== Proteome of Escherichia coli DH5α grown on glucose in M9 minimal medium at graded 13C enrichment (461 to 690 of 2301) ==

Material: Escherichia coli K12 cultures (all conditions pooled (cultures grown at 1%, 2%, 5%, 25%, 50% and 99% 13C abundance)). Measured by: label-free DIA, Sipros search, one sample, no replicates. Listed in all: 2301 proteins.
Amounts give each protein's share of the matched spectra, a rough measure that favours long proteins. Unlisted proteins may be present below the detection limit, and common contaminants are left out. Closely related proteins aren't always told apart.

gene	name	amount (%)
uvrA	UvrABC system protein A	0.053
tyrR	HTH-type transcriptional regulatory protein TyrR	0.053
amyA	Cytoplasmic alpha-amylase	0.053
tnaA	Tryptophanase	0.053
frsA	Esterase FrsA	0.053
mnmE	tRNA modification GTPase MnmE	0.053
fldA	Flavodoxin 1	0.053
ligA	DNA ligase	0.053
rapZ	RNase adapter protein RapZ	0.053
cyaA	Adenylate cyclase	0.053
nfsB	Oxygen-insensitive NAD(P)H nitroreductase	0.053
metN	Methionine import ATP-binding protein MetN	0.053
ydjA	Putative NAD(P)H nitroreductase YdjA	0.052
sufD	Iron-sulfur cluster assembly protein SufD	0.052
fbp	Fructose-1,6-bisphosphatase class 1	0.052
pyrD	Dihydroorotate dehydrogenase (quinone)	0.052
hemX	Protein HemX	0.052
aroC	Chorismate synthase	0.052
hisA	1-(5-phosphoribosyl)-5-[(5-phosphoribosylamino)methylideneamino] imidazole-4-carboxamide isomerase	0.052
entA	2,3-dihydro-2,3-dihydroxybenzoate dehydrogenase	0.052
purK	N5-carboxyaminoimidazole ribonucleotide synthase	0.052
nagB	Glucosamine-6-phosphate deaminase	0.052
trxA	Thioredoxin 1	0.052
fabG	3-oxoacyl-[acyl-carrier-protein] reductase FabG	0.052
ghrA	Glyoxylate/hydroxypyruvate reductase A	0.052
nadC	Nicotinate-nucleotide pyrophosphorylase [carboxylating]	0.052
trhP	tRNA hydroxylation protein P	0.051
gstA	Glutathione S-transferase GstA	0.051
slt	Soluble lytic murein transglycosylase	0.051
yccU	Uncharacterized protein YccU	0.051
yghA	Uncharacterized oxidoreductase YghA	0.051
dkgA	Methylglyoxal reductase DkgA	0.051
groES	Co-chaperonin GroES	0.051
yfbU	UPF0304 protein YfbU	0.05
ppiB	Peptidyl-prolyl cis-trans isomerase B	0.05
grpE	Protein GrpE	0.05
ybiT	Probable ATP-binding protein YbiT	0.05
rcsD	Phosphotransferase RcsD	0.05
cysH	Phosphoadenosine 5'-phosphosulfate reductase	0.05
ribE	6,7-dimethyl-8-ribityllumazine synthase	0.05
glnH	Glutamine-binding periplasmic protein	0.05
pdxI	Pyridoxine 4-dehydrogenase	0.05
uxaB	Altronate oxidoreductase	0.049
curA	NADPH-dependent curcumin reductase	0.049
atpF	ATP synthase subunit b	0.049
ydcF	Protein YdcF	0.049
atpG	ATP synthase gamma chain	0.049
mscS	Small-conductance mechanosensitive channel	0.049
fabD	Malonyl CoA-acyl carrier protein transacylase	0.049
nuoF	NADH-quinone oxidoreductase subunit F	0.048
uspG	Universal stress protein UP12	0.048
dnaJ	Chaperone protein DnaJ	0.048
ubiG	Ubiquinone biosynthesis O-methyltransferase	0.048
prfC	Peptide chain release factor RF3	0.048
der	GTPase Der	0.048
ftsA	Cell division protein FtsA	0.047
yhbO	Protein/nucleic acid deglycase 2	0.047
sufC	Probable ATP-dependent transporter SufC	0.047
slp	Outer membrane protein Slp	0.047
leuD	3-isopropylmalate dehydratase small subunit	0.047
dadA	D-amino acid dehydrogenase	0.047
uspD	Universal stress protein D	0.047
pssA	CDP-diacylglycerol--serine O-phosphatidyltransferase PssA	0.047
gcvT	Aminomethyltransferase	0.047
yeaD	Putative glucose-6-phosphate 1-epimerase	0.047
mdoH	Glucans biosynthesis glucosyltransferase H	0.047
rplN	Large ribosomal subunit protein uL14	0.047
atpH	ATP synthase subunit delta	0.047
glnE	Bifunctional glutamine synthetase adenylyltransferase/adenylyl-removing enzyme	0.047
hflC	Modulator of FtsH protease HflC	0.047
accD	Acetyl-coenzyme A carboxylase carboxyl transferase subunit beta	0.047
lysA	Diaminopimelate decarboxylase	0.047
dcyD	D-cysteine desulfhydrase	0.047
selA	L-seryl-tRNA(Sec) selenium transferase	0.047
obgE	GTPase ObgE/CgtA	0.046
wbbI	Beta-1,6-galactofuranosyltransferase WbbI	0.046
hsdM	Type I restriction enzyme EcoKI methylase subunit	0.046
fmt	Methionyl-tRNA formyltransferase	0.046
nrdD	Anaerobic ribonucleoside-triphosphate reductase	0.046
cobB	NAD-dependent protein deacylase	0.046
erfK	Probable L,D-transpeptidase ErfK/SrfK	0.046
rpsI	Small ribosomal subunit protein uS9	0.046
proP	Proline/betaine transporter	0.046
sufS	Cysteine desulfurase	0.046
letB	Lipophilic envelope-spanning tunnel protein B	0.046
argP	HTH-type transcriptional regulator ArgP	0.046
mrcB	Penicillin-binding protein 1B	0.046
ilvD	Dihydroxy-acid dehydratase	0.046
hisH	Imidazole glycerol phosphate synthase subunit HisH	0.046
rpoS	RNA polymerase sigma factor RpoS	0.046
yidC	Membrane protein insertase YidC	0.046
dapE	Succinyl-diaminopimelate desuccinylase	0.046
hemB	Delta-aminolevulinic acid dehydratase	0.045
ompR	DNA-binding dual transcriptional regulator OmpR	0.045
ilvB	Acetolactate synthase isozyme 1 large subunit	0.045
yidA	Sugar phosphatase YidA	0.045
cysD	Sulfate adenylyltransferase subunit 2	0.045
sohB	Probable protease SohB	0.045
frr	Ribosome-recycling factor	0.045
qorA	Quinone oxidoreductase 1	0.045
dnaN	Beta sliding clamp	0.045
agp	Glucose-1-phosphatase	0.045
glyQ	Glycine--tRNA ligase alpha subunit	0.045
moaB	Molybdenum cofactor biosynthesis protein B	0.045
ilvE	Branched-chain-amino-acid aminotransferase	0.044
rluD	Ribosomal large subunit pseudouridine synthase D	0.044
yghU	Disulfide-bond oxidoreductase YghU	0.044
galE	UDP-glucose 4-epimerase	0.044
hupA	DNA-binding protein HU-alpha	0.044
sseA	3-mercaptopyruvate sulfurtransferase	0.044
mdtE	Multidrug resistance protein MdtE	0.044
rsmB	Ribosomal RNA small subunit methyltransferase B	0.044
hxpA	Hexitol phosphatase A	0.044
rsmH	Ribosomal RNA small subunit methyltransferase H	0.044
tas	Protein tas	0.044
ubiD	3-octaprenyl-4-hydroxybenzoate carboxy-lyase	0.044
dapA	4-hydroxy-tetrahydrodipicolinate synthase	0.044
greA	Transcription elongation factor GreA	0.044
rsmI	Ribosomal RNA small subunit methyltransferase I	0.044
ppx	Exopolyphosphatase	0.044
ptrA	Protease 3	0.044
yhjG	AsmA family protein YhjG	0.044
ubiE	Ubiquinone/menaquinone biosynthesis C-methyltransferase UbiE	0.044
glk	Glucokinase	0.043
argE	Acetylornithine deacetylase	0.043
clpP	ATP-dependent Clp protease proteolytic subunit	0.043
otsB	Trehalose-6-phosphate phosphatase	0.043
cysB	HTH-type transcriptional regulator CysB	0.043
proQ	RNA chaperone ProQ	0.043
oxyR	DNA-binding transcriptional dual regulator OxyR	0.043
elbB	Glyoxalase ElbB	0.043
ribD	Riboflavin biosynthesis protein RibD	0.043
ybaY	Uncharacterized lipoprotein YbaY	0.043
rraA	Regulator of ribonuclease activity A	0.043
speD	S-adenosylmethionine decarboxylase proenzyme	0.043
mpl	UDP-N-acetylmuramate--L-alanyl-gamma-D-glutamyl-meso-2,6-diaminoheptandioate ligase	0.043
ndk	Nucleoside diphosphate kinase	0.043
menB	1,4-dihydroxy-2-naphthoyl-CoA synthase	0.043
gsiB	Glutathione-binding protein GsiB	0.043
mtlA	PTS system mannitol-specific EIICBA component	0.042
nadR	Trifunctional NAD biosynthesis/regulator protein NadR	0.042
lpoA	Penicillin-binding protein activator LpoA	0.042
ycfP	UPF0227 protein YcfP	0.042
ymdB	O-acetyl-ADP-ribose deacetylase	0.042
aidB	Putative acyl-CoA dehydrogenase AidB	0.042
dnaB	Replicative DNA helicase DnaB	0.042
yfeX	Dye-decolorizing peroxidase YfeX	0.042
exbB	Biopolymer transport protein ExbB	0.042
fes	Iron(III) enterobactin esterase	0.042
ybhC	Putative acyl-CoA thioester hydrolase YbhC	0.042
rsuA	Ribosomal small subunit pseudouridine synthase A	0.042
gshA	Glutamate--cysteine ligase	0.042
lrp	Leucine-responsive regulatory protein	0.041
cysM	Cysteine synthase B	0.041
hupB	DNA-binding protein HU-beta	0.041
azoR	FMN-dependent NADH:quinone oxidoreductase	0.041
mrp	Iron-sulfur cluster carrier protein	0.041
xthA	Exodeoxyribonuclease III	0.041
yqjG	Glutathionyl-hydroquinone reductase YqjG	0.041
relA	GTP pyrophosphokinase	0.041
rplP	Large ribosomal subunit protein uL16	0.04
lamB	Maltoporin	0.04
argT	Lysine/arginine/ornithine-binding periplasmic protein	0.04
glmU	Bifunctional protein GlmU	0.04
hemC	Porphobilinogen deaminase	0.04
nagC	DNA-binding transcriptional dual regulator NagC	0.04
rpoD	RNA polymerase sigma factor RpoD	0.04
nagD	Ribonucleotide monophosphatase NagD	0.04
zapG	Z-ring associated protein G	0.04
glsA1	Glutaminase 1	0.039
tamB	Translocation and assembly module subunit TamB	0.039
speE	Polyamine aminopropyltransferase	0.039
rodZ	Cytoskeleton protein RodZ	0.039
corC	Magnesium and cobalt efflux protein CorC	0.039
aroK	Shikimate kinase 1	0.039
gatA	PTS system galactitol-specific EIIA component	0.039
parC	DNA topoisomerase 4 subunit A	0.039
lysU	Lysine--tRNA ligase, heat inducible	0.039
sodB	Superoxide dismutase [Fe]	0.039
mdoD	Glucans biosynthesis protein D	0.039
yhhX	Uncharacterized oxidoreductase YhhX	0.039
rplQ	Large ribosomal subunit protein bL17	0.039
tcyP	L-cystine transporter TcyP	0.039
cca	Multifunctional CCA protein	0.039
gadC	Glutamate/gamma-aminobutyrate antiporter	0.038
rarA	Replication-associated recombination protein A	0.038
glnG	DNA-binding transcriptional regulator NtrC	0.038
pdxH	Pyridoxine/pyridoxamine 5'-phosphate oxidase	0.038
ydfG	NADP-dependent 3-hydroxy acid dehydrogenase YdfG	0.038
aroH	Phospho-2-dehydro-3-deoxyheptonate aldolase, Trp-sensitive	0.038
uxuA	Mannonate dehydratase	0.038
coaBC	Coenzyme A biosynthesis bifunctional protein CoaBC	0.038
livK	Leucine-specific-binding protein	0.038
galM	Aldose 1-epimerase	0.038
mscK	Mechanosensitive channel MscK	0.038
potA	Spermidine/putrescine import ATP-binding protein PotA	0.038
ydhS	Uncharacterized protein YdhS	0.038
ybaB	Nucleoid-associated protein YbaB	0.038
ldhA	D-lactate dehydrogenase	0.038
rdgC	Recombination-associated protein RdgC	0.038
manZ	PTS system mannose-specific EIID component	0.038
mutS	DNA mismatch repair protein MutS	0.038
nlpA	Lipoprotein 28	0.038
gpsA	Glycerol-3-phosphate dehydrogenase [NAD(P)+]	0.037
suhB	Nus factor SuhB	0.037
cydA	Cytochrome bd-I ubiquinol oxidase subunit 1	0.037
rpoN	RNA polymerase sigma-54 factor	0.037
murD	UDP-N-acetylmuramoylalanine--D-glutamate ligase	0.037
aroB	3-dehydroquinate synthase	0.037
yheS	Probable ATP-binding protein YheS	0.037
yejK	Nucleoid-associated protein YejK	0.037
ruvB	Holliday junction branch migration complex subunit RuvB	0.037
ygiF	Inorganic triphosphatase	0.037
hemE	Uroporphyrinogen decarboxylase	0.037
hpt	Hypoxanthine phosphoribosyltransferase	0.037
chrR	Quinone reductase	0.037
lptB	Lipopolysaccharide export system ATP-binding protein LptB	0.036
rplV	Large ribosomal subunit protein uL22	0.036
stpA	DNA-binding protein StpA	0.036
moeA	Molybdopterin molybdenumtransferase	0.036
mdtF	Multidrug resistance protein MdtF	0.036
yajL	Protein/nucleic acid deglycase 3	0.036
yeeZ	Protein YeeZ	0.036
pyrF	Orotidine 5'-phosphate decarboxylase	0.036
purE	N5-carboxyaminoimidazole ribonucleotide mutase	0.036
cysG	Siroheme synthase	0.036
kdsB	3-deoxy-manno-octulosonate cytidylyltransferase	0.036
ydcL	Uncharacterized lipoprotein YdcL	0.036
maoP	Macrodomain Ori protein	0.036
rpe	Ribulose-phosphate 3-epimerase	0.036